**JEQ12_006426, Reticulocalbin-1 in Ovis aries [A0A836CUX5]**

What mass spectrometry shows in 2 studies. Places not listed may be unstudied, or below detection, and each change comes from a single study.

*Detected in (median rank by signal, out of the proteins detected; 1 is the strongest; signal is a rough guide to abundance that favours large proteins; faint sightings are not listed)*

* liver [no. 1500 of 4800 (1 study)]

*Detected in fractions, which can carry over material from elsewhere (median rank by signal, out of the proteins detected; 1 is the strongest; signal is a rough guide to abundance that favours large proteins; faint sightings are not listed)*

* amniotic epithelial cells, culture medium [no. 370 of 2400 (1 study)]
* amniotic epithelial cells, microvesicle-depleted culture medium [no. 550 of 2100 (1 study)]